== Rattus norvegicus Nudt11, Diphosphoinositol polyphosphate phosphohydrolase 3-alpha ==

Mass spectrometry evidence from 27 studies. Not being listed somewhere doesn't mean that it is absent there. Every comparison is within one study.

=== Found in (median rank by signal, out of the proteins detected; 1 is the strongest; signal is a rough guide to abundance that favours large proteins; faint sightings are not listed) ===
  INS-1 cells: no. 440 of 5000 (1 study)
  cultured neuronal cells: no. 1200 of 6300 (1 study)
  INS-1E cells: no. 1300 of 6300 (2 studies, 1200 to 1300)
  cerebral cortex: no. 1000 of 3900 (1 study)
  PC12 cells: no. 1000 of 3900 (1 study)
  testis: no. 1200 of 4400 (2 studies, 1100 to 1300)
  nucleus accumbens: no. 1500 of 5900 (2 studies, 790 to 2300)
  hippocampus: no. 1600 of 5200 (4 studies, 1300 to 2500)
  frontal cortex: no. 1700 of 5800 (2 studies, 930 to 2500)
  medial amygdala: no. 1600 of 4500 (1 study)
  medial prefrontal cortex: no. 2000 of 4500 (1 study)
  brain: no. 1800 of 3000 (2 studies, 1500 to 2100)
  spinal cord: no. 2800 of 6700 (2 studies, 2000 to 3500)
  cortical neurons: no. 2500 of 4700 (1 study)
  skeletal muscle: no. 2100 of 3400 (1 study)
  neocortex: no. 2100 of 3300 (1 study)
  heart: no. 3000 of 5500 (2 studies, 2500 to 3500)
  kidney: no. 3100 of 5100 (1 study)
  lung: no. 4900 of 7600 (2 studies, 3200 to 6600)

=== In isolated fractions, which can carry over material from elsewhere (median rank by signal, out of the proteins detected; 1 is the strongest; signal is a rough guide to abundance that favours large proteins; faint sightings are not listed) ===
  INS-1E cells, cytoplasm: no. 610 of 6800 (1 study)

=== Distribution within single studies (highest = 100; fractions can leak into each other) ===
  testis 100, skeletal muscle 31, kidney 21, lung 20
  fractions of INS-1E cells: cytoplasm 100, whole 28, nucleus 1, membranes 1

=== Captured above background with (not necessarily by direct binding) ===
  Tent5a wild-type pull-down vs uninduced control pull-down, in anti-HA pull-downs from rat INS-1E cells: quantified only in Tent5a WT (n=4)
  catalytically inactive Tent5a M1 pull-down vs uninduced control pull-down, in anti-HA pull-downs from rat INS-1E cells: quantified only in Tent5a M1 (n=4)

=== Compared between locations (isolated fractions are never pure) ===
  cytoplasm vs total lysate, in Rattus norvegicus INS-1E cells: 2.3x higher (n=3)
  membrane fraction vs total lysate, in Rattus norvegicus INS-1E cells: 48x lower (n=3)
  nucleus vs total lysate, in Rattus norvegicus INS-1E cells: 34x lower (n=3)
  leg muscle vs kidney, in Rattus norvegicus: 1.6x higher (n=4)
  testis vs kidney, in Rattus norvegicus: 5x higher (n=4)